## Rars2, Probable arginine--tRNA ligase, mitochondrial in Mus musculus

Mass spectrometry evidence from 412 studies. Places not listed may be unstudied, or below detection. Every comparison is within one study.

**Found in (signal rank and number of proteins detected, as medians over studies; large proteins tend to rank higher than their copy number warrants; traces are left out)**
  primary neurons	no. 350 of 9200 (1 study)
  B16-F10 cells	no. 690 of 7400 (1 study)
  intestinal crypts	no. 550 of 4100 (1 study)
  colon epithelium (Mus musculus with Citrobacter rodentium)	no. 730 of 6300 (1 study)
  MIN6 cells	no. 1000 of 8300 (1 study)
  NSC-34 cells	no. 990 of 6300 (1 study)
  activated CD4+ T cells	no. 940 of 4600 (2 studies, 930 to 960)
  MII oocytes	no. 1100 of 5200 (2 studies, 960 to 1200)
  pluripotent stem cells	no. 1300 of 7000 (1 study)
  late 2-cell embryo	no. 1100 of 5200 (2 studies, 890 to 1300)
  kidney tubules	no. 1200 of 6100 (2 studies, 1100 to 1300)
  mini-oocytes	no. 1300 of 6000 (1 study)
  late 1-cell embryo	no. 1200 of 5200 (2 studies, 950 to 1400)
  Th2 cells	no. 1400 of 7200 (2 studies, 600 to 2300)
  T-cell blasts	no. 1100 of 4100 (1 study)
  embryo head	no. 1600 of 7400 (1 study)
  heart infarct border zone	no. 1100 of 2900 (1 study)
  cardiomyocytes	no. 1300 of 3900 (2 studies, 1100 to 1400)
  N9 microglia	no. 1600 of 6300 (1 study)
  round spermatids	no. 1600 of 6100 (2 studies, 1200 to 2000)
  heart left ventricle	no. 1400 of 4600 (4 studies, 670 to 1700)
  brown adipose tissue	no. 1500 of 4600 (9 studies, middle half 1200 to 1600)
  colon epithelial cells	no. 1500 of 4700 (5 studies, 1200 to 3000)
  Y1 cells	no. 1300 of 3400 (1 study)
  spermatocytes	no. 1900 of 7000 (1 study)
  intestinal organoids	no. 1700 of 5300 (2 studies, 1400 to 1900)
  activated B cells	no. 2000 of 7800 (2 studies, 1800 to 2200)
  kidney	no. 1700 of 5200 (23 studies, middle half 1400 to 2100)
  hepatocytes	no. 2000 of 7100 (2 studies, 1300 to 2700)
  fetal liver HSPCs	no. 1500 of 3800 (1 study)
  lymph node T cells	no. 2100 of 7000 (1 study)
  oocytes	no. 1500 of 3700 (3 studies, 960 to 2400)
  blastocyst	no. 1700 of 4400 (3 studies, 1200 to 2800)
  diaphragm	no. 2000 of 6100 (1 study)
  gastric epithelial cells	no. 1700 of 4400 (1 study)
  iKras PDAC cells	no. 1900 of 5100 (1 study)
  B cells	no. 2100 of 6000 (3 studies, 660 to 3300)
  intestinal epithelial cells	no. 2300 of 7300 (1 study)
  full-grown oocytes	no. 1700 of 3800 (2 studies, 1100 to 2200)
  induced regulatory T cells	no. 1700 of 3800 (1 study)
  LLC cells	no. 2100 of 5500 (1 study)
  left atrium	no. 2000 of 5300 (2 studies, 1900 to 2200)
  right ventricle	no. 2000 of 4900 (3 studies, 1700 to 2500)
  Neuro-2a cells	no. 2300 of 6900 (3 studies, 1000 to 2400)
  intestine	no. 2200 of 6200 (2 studies, 1300 to 3100)
  cortical astrocytes	no. 2300 of 6500 (1 study)
  proximal colon	no. 2200 of 5900 (1 study)
  CD4+ T cells	no. 2500 of 7200 (4 studies, 2100 to 2900)
  immortalized macrophages	no. 2100 of 4900 (1 study)
  right atrium	no. 2200 of 5500 (2 studies, 2100 to 2300)
  brain endothelial cells	no. 2200 of 5800 (2 studies, 1500 to 3000)
  immortalized bone marrow-derived macrophages	no. 2200 of 5700 (2 studies, 2000 to 2500)
  left ventricle	no. 2100 of 4900 (4 studies, 1900 to 2500)
  B16 cells	no. 2300 of 5600 (1 study)
  hematopoietic progenitor cells	no. 2500 of 6600 (1 study)
  retina	no. 2100 of 4500 (7 studies, 950 to 2600)
  pancreatic islets	no. 2400 of 5900 (5 studies, 1700 to 2900)
  heart	no. 2100 of 4400 (22 studies, middle half 2000 to 2500)
  bone marrow-derived dendritic cells	no. 1600 of 2600 (1 study)
  distal colon	no. 2400 of 6000 (1 study)
  colon	no. 2800 of 8200 (4 studies, 2000 to 3300)
  bone marrow inflammatory monocytes	no. 2600 of 6700 (1 study)
  small intestine	no. 2500 of 6000 (2 studies, 2100 to 2800)
  spleen B cells	no. 2500 of 5900 (2 studies, 2200 to 2700)
  testis	no. 2600 of 6600 (6 studies, 1800 to 3400)
  KP-1 cells	no. 1900 of 3600 (1 study)
  marginal zone B cells	no. 2300 of 4900 (1 study)
  spermatogonia	no. 2800 of 7300 (1 study)
  splenic marginal zone B cells	no. 2300 of 4900 (1 study)
  IMG microglial cells	no. 2900 of 7700 (2 studies, 2300 to 3400)
  CD8+ T cells	no. 2700 of 6800 (10 studies, middle half 2200 to 3100)
  fibroblasts	no. 2600 of 6400 (2 studies, 2100 to 3100)
  E0771 cells	no. 2600 of 6000 (1 study)
  neural retina	no. 2600 of 6200 (2 studies, 2500 to 2700)
  neural stem cells	no. 2700 of 6500 (2 studies, 2600 to 2800)
  naive CD4+ T cells	no. 2200 of 4200 (2 studies, 1900 to 2400)
  cultured hippocampal neurons	no. 2200 of 4400 (1 study)
  subcutaneous adipose tissue	no. 3100 of 8700 (1 study)
  small intestine epithelium	no. 2300 of 4900 (1 study)
  ML-1 cells	no. 2800 of 7000 (1 study)
  embryo	no. 2500 of 5400 (2 studies, 1800 to 3200)
  Hoxb8-FL cells	no. 1700 of 2600 (1 study)
  calvarial osteoblasts	no. 2400 of 4800 (1 study)
  glomeruli	no. 3400 of 9700 (1 study)
  C2C12 cells	no. 2600 of 6100 (2 studies, 1800 to 3500)
  large intestine	no. 2900 of 7300 (1 study)
  KPK cells	no. 2100 of 3700 (1 study)
  ileum	no. 2700 of 6100 (1 study)
  hepatoma cells	no. 3200 of 8600 (1 study)
  adipose tissue	no. 2800 of 6500 (1 study)
  embryonic stem cells	no. 2500 of 5000 (24 studies, middle half 2000 to 2800)
  primary myoblasts	no. 2500 of 5000 (2 studies, 2200 to 2900)
  blood progenitor cells	no. 3200 of 8300 (1 study)
  LM3 cells	no. 2700 of 5800 (1 study)
  activated splenocytes	no. 2600 of 5000 (1 study)
  jejunum	no. 3100 of 7600 (2 studies, 3000 to 3300)
  forebrain	no. 3100 of 7600 (1 study)
  cancer-associated fibroblasts	no. 2700 of 5500 (1 study)
  liver	no. 2700 of 5500 (51 studies, middle half 2200 to 3100)
  stomach	no. 3200 of 7700 (3 studies, 2500 to 4100)
  Th17 cells	no. 2900 of 6000 (1 study)
  BV-2 cells	no. 3100 of 7100 (2 studies, 2800 to 3500)
  Hepa 1-6 cells	no. 3300 of 7800 (1 study)
  thalamus	no. 3500 of 8800 (1 study)
  muscle	no. 2200 of 3500 (1 study)
  gastrocnemius muscle	no. 2500 of 4300 (2 studies, 2100 to 2900)
  CGR8 cells	no. 2900 of 6000 (1 study)
  gastruloids	no. 2700 of 5000 (1 study)
  podocytes	no. 3200 of 7400 (1 study)
  visceral adipose tissue	no. 3500 of 8700 (1 study)
  mIMCD3 cells	no. 2800 of 5400 (1 study)
  somites	no. 3300 of 7500 (1 study)
  gonadal adipose tissue	no. 3000 of 6400 (1 study)
  J774A.1 cells	no. 2900 of 5900 (1 study)
  muscle stem cells	no. 3200 of 6900 (1 study)
  dorsal root ganglion	no. 3600 of 8800 (2 studies, 3100 to 4100)
  liver-recruited macrophages	no. 2600 of 4600 (1 study)
  skeletal muscle	no. 3000 of 6200 (2 studies, 1800 to 4300)
  quadriceps muscle	no. 2700 of 4700 (2 studies, 2400 to 2900)
  spinal cord stem cell cultures	no. 2700 of 4900 (1 study)
  sperm	no. 2700 of 4700 (2 studies, 2200 to 3200)
  dentate gyrus	no. 2700 of 4700 (1 study)
  anterior presomitic mesoderm	no. 3400 of 7500 (1 study)
  brain	no. 3100 of 6100 (21 studies, middle half 2600 to 3700)
  spinal cord macrophages	no. 3700 of 8400 (1 study)
  nucleus accumbens	no. 2900 of 5400 (1 study)
  embryonic fibroblasts	no. 3300 of 6900 (12 studies, middle half 3300 to 3600)
  circle of Willis	no. 2500 of 4000 (1 study)
  MH22a cells	no. 3200 of 6300 (1 study)
  spleen	no. 3600 of 7800 (8 studies, middle half 3200 to 4000)
  osteoclasts	no. 2400 of 3400 (1 study)
  cortical cultures	no. 2700 of 4200 (1 study)
  bEnd.3 cells	no. 3000 of 5300 (2 studies, 2700 to 3300)
  RAW264.7 cells	no. 3000 of 5300 (3 studies, 1500 to 3200)
  cytotoxic T cells	no. 3400 of 6600 (5 studies, 3200 to 3400)
  bone marrow	no. 3600 of 7600 (2 studies, 3400 to 3800)
  macrophages	no. 3100 of 5500 (2 studies, 3000 to 3100)
  soleus muscle	no. 2900 of 4900 (4 studies, 2000 to 3300)
  striatum	no. 3200 of 6100 (6 studies, 2100 to 4800)
  neuroblastoma tumor	no. 3800 of 8200 (2 studies, 3800 to 3900)
  hippocampal neurons	no. 3600 of 7300 (2 studies, 3200 to 3900)
  cortex	no. 3400 of 6700 (1 study)
  splenic red pulp macrophages	no. 3400 of 6400 (1 study)
  glomerulus	no. 3000 of 5100 (4 studies, 1800 to 4200)
  cerebral cortex	no. 3500 of 6600 (7 studies, 1800 to 4600)
  thymus	no. 3800 of 7900 (2 studies, 3700 to 3900)
  cortical neurons (Mus musculus with West Nile virus)	no. 3000 of 4800 (1 study)
  epididymal white adipose tissue	no. 3600 of 6700 (2 studies, 2200 to 4900)
  primary hepatocytes	no. 3100 of 4900 (2 studies, 2800 to 3300)
  T cells	no. 3600 of 6800 (2 studies, 2500 to 4700)
  preCFU-E bone marrow progenitors	no. 2900 of 4400 (1 study)
  hippocampus	no. 3400 of 5800 (15 studies, middle half 2900 to 3700)
  tenocytes	no. 3500 of 6200 (1 study)
  Paneth cells	no. 3000 of 4600 (1 study)
  pancreas	no. 3900 of 7400 (2 studies, 3700 to 4000)
  pancreatic cancer organoids	no. 3200 of 5100 (1 study)
  posterior presomitic mesoderm	no. 3900 of 7400 (1 study)
  cortical neurons	no. 3500 of 6000 (5 studies, 2300 to 3600)
  peritoneal macrophages	no. 3800 of 6800 (1 study)
  Paneth cells (Mus musculus with Salmonella enterica)	no. 3100 of 4600 (1 study)
  spinal cord neural stem cells	no. 3400 of 5400 (1 study)
  hypothalamus	no. 3800 of 6700 (4 studies, 2500 to 4000)
  NIH-3T3 cells	no. 3800 of 6800 (3 studies, 1600 to 4300)
  BMA3.1A7 cells	no. 3500 of 5500 (1 study)
  kidney glomerulus	no. 4400 of 8800 (1 study)
  head	no. 3600 of 5800 (1 study)
  midbrain	no. 3400 of 5100 (1 study)
  colon (Mus musculus with Citrobacter rodentium)	no. 3200 of 4700 (1 study)
  prefrontal cortex	no. 3700 of 6200 (3 studies, 3100 to 4400)
  MEF cells	no. 3400 of 5100 (1 study)
  subcutaneous white adipose tissue	no. 4000 of 7100 (2 studies, 2800 to 5200)
  bone marrow-derived macrophages	no. 3800 of 6300 (5 studies, 2600 to 4500)
  lung	no. 4000 of 7000 (9 studies, middle half 3700 to 4600)
  MutuDC cells	no. 3800 of 6400 (1 study)
  γδT17 cells	no. 3800 of 6100 (1 study)
  mast cells	no. 4000 of 6600 (1 study)
  ovary	no. 4100 of 6900 (2 studies, 3700 to 4500)
  lung adenocarcinoma cells	no. 3700 of 5500 (1 study)
  cerebellum	no. 4100 of 6700 (4 studies, 3800 to 4600)
  Ba/F3 cells	no. 3700 of 5300 (2 studies, 3400 to 4000)
  cardiac outflow tract	no. 4000 of 6200 (1 study)
  AML cells	no. 3800 of 5600 (1 study)
  thoracic aorta	no. 4600 of 7900 (1 study)
  paw skin	no. 4300 of 6900 (2 studies)
  preosteoclasts	no. 3800 of 5600 (1 study)
  pancreatic cancer cells	no. 4700 of 7100 (1 study)
  gonadal white adipocytes	no. 4900 of 7600 (1 study)

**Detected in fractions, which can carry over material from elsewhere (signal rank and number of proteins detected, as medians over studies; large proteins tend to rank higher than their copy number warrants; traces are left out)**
  brown adipose tissue, mitochondria	no. 520 of 4300 (1 study)
  heart, mitochondria	no. 470 of 3000 (1 study)
  kidney, mitochondria	no. 400 of 1600 (1 study)
  T-cell blasts, T-cell immunological synaptosomes	no. 800 of 3300 (1 study)
  retina, membranes	no. 1100 of 4200 (1 study)
  heart left ventricle, soluble fraction	no. 1100 of 3800 (1 study)
  liver, cytoplasm	no. 1600 of 6600 (1 study)
  cerebral cortex, synaptoneurosomes	no. 2000 of 8600 (1 study)
  bone marrow, membranes	no. 2000 of 8500 (1 study)
  small intestinal epithelial cells, membranes	no. 1800 of 6400 (1 study)

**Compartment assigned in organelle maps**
  mitochondrion	cortical neurons, primary neurons, kidney, liver, E14TG2a cells, RAW264.7 cells

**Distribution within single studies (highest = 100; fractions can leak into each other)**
  right ventricle 100, left ventricle 74, left atrium 60, right atrium 48
  kidney 100, liver 54, brain 41
  kidney 100, spleen 1
  BV-2 cells 100, cultured microglia 15, microglia 7
  kidney 100, liver 55, brain 47
  kidney 100, small intestine 68, stomach 67, brain 61, down to lung 37
  fractions of 4T1 cells: blebbisomes 100, motile vesicles 45, 2800 g pellet 16, large extracellular vesicles 8, down to small extracellular vesicles 2

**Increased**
  primary B cells from mouse lymph nodes, activated in culture; LPS + IL-4 stimulation vs naive: 2× (n=3)
  primary B cells from mouse lymph nodes; activated vs naive: 1.7× (n=3)
  B cells purified from lymph nodes of adult C57BL/6 mice; anti-IgM + anti-CD40 + IL-4 (40 h) vs naive: 1.7× (n=3)
  B cells purified from lymph nodes of adult C57BL/6 mice; anti-IgM + IL-4 (40 h) vs naive: 1.8× (n=3)
  single pre-implantation mouse embryos; FOXO inhibitor vs none, both under mTOR inhibitor for 5 days: 1.7× (n=4)
  primary CD4+ T cells from mice transduced with an empty vector; CD3/CD28 activation for 48 h vs non-stimulated, empty vector: 1.6× (n=4)
  CD8+ T cells from wild-type mice; CD3/CD28 stimulation for 48 h vs not stimulated, Foxk1 knockout: 1.6× (n=4)
  mouse embryonic fibroblasts and early iPSC colonies during reprogramming with Yamanaka factors; CYLD-deficient vs wild-type, day 4 of reprogramming: 1.5× (n=3)
  gastrocnemius muscle of adult male mice; COX10 knockout vs wild type: 3.2× (n=3)
  Percoll-purified mitochondria from hearts of mice; Mterf4 knockout vs control: 6.1× (n=4)
  Percoll-purified mitochondria from hearts of mice; Lrpprc knockout vs control: 3.4× (n=3)
  kidney of C57BL/6J mice; 4 weeks vs 1 week of age: 1.7× (n=10)
  liver of C57BL/6J mice; 4 weeks vs 1 week of age: 1.7× (n=10)
  liver of mice; liver-specific Lonp1 knockout vs wild type: 1.5× (n=3)
  CD11b-positive microglia isolated from cerebrum of mice; APP NL-G-F knock-in vs wild type, 12 months old: 1.8× (n=3)
  naive CD4+ T cells purified from spleens of mice; 24 h activation with anti-CD3/CD28 vs resting, young mice: 3.8× (n=3)
  primary hepatocytes isolated from liver of adult male C57BL/6NTac mice and 2D-cultured vs liver of adult male C57BL/6NTac mice; 24 h 2D culture of primary hepatocytes vs whole liver: quantified only in Cultured 24 h (n=8)
  small intestinal crypts of young mice; dietary restriction vs ad libitum feeding: 1.8× (n=4)
  sorted male germ cells from mouse testis; zygotene vs leptotene spermatocytes: 1.5× (n=3)
  subcutaneous white adipose tissue of male C57BL/6J mice; cold (5 °C) vs thermoneutral (30 °C), 3 weeks: 2.2× (n=5)

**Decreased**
  epiblast-like cells differentiated for 48 h from mouse J1 embryonic stem cells vs naive mouse J1 embryonic stem cells cultured in 2i/LIF; epiblast-like cells (48 h differentiation) vs naive embryonic stem cells, both wild type: 1.8× (n=3)
  ultrapure mitochondria isolated from hearts of 17-week-old mice; Ssbp1 knockout vs control: 1.8× (n=5)
  kidney of adult mice; unilateral ureteral obstruction vs sham operation: 14× (n=5)
  mitochondria isolated from liver of adult C3H/HeJ mice; DEN-induced tumor vs nontumor tissue of DEN-treated mice: 1.7× (n=9)
  liver tissue of adult male C57BL/6N mice on a chow diet; IMT vs vehicle, both on a chow diet: 1.9× (n=3)
  ultrapure mitochondria isolated from liver of adult male C57BL/6N mice on a chow diet; IMT vs vehicle, both on a chow diet: 1.7× (n=3)
  ultrapure mitochondria isolated from liver of adult male C57BL/6N mice on a high-fat diet; IMT vs vehicle, both on a high-fat diet: 2× (n=3)
  macrophages differentiated in culture from mouse Hoxb8 progenitors with M-CSF; LPS (100 ng/ml, 24 h) vs untrained: 1.7× (n=4)
  macrophages differentiated in culture from mouse Hoxb8 progenitors with M-CSF; poly(I:C) (10 µg/ml, 24 h) vs untrained: 1.7× (n=4)
  cultured primary mouse mast cells; IgE, IL-4 and IL-33 vs untreated: 1.6× (n=4)
  sorted male germ cells from mouse testis; round spermatids vs late diplotene spermatocytes: 1.8× (n=3)

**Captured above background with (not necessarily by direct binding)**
  APEX2 proximity-labelling streptavidin pull-downs from mouse C2C12 myoblasts; Twinkle-K320E-APEX2 vs empty vector: quantified only in K320E-APEX2 (n=3)
  pull-downs with avidin beads from mouse liver lysate; RACK2 pull-down vs beads without RACK2, both with 10 uM KIKIC peptide: 2.1× (n=2)

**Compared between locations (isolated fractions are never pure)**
  extracellular vesicles from mouse 4T1 breast cancer cells; MoVes vs small EVs: 22× higher (n=3)
  extracellular vesicles from mouse 4T1 breast cancer cells; MoVes vs large EVs: 5.1× higher (n=3)
  Mus musculus; dorsal spinal cord vs dorsal root ganglia: 1.7× higher (n=6)
  Mus musculus; heart vs skeletal muscle: 1.8× higher (n=4)
  Mus musculus; kidney vs brain: 2.4× higher (n=2)
  Mus musculus; kidney vs brain: 2.1× higher (n=2)
  Mus musculus nuclear extract; kidney vs liver, ZT4: 1.6× higher (n=3)
  Mus musculus nuclear extract; kidney vs liver, ZT7: 2× higher (n=3)
  Mus musculus nuclear extract; kidney vs liver, ZT10: 3.1× higher (n=3)
  Mus musculus; liver vs kidney: 1.9× lower (n=4)
  Mus musculus; liver vs brain: 1.3× higher (n=2)
  Mus musculus; lung vs kidney: quantified only in kidney (n=3)
  mouse neural stem cells; nucleus vs cytosol: 1.7× higher (n=4)
  heart tissue of mice; right atrium vs right ventricle: 1.9× lower (n=3)
  Mus musculus T-cell blasts; TIS vs parental cell lysate: 2.1× higher (n=3)
  Mus musculus T-cell blasts; exosomes vs parental cell lysate: 2.5× lower (n=3)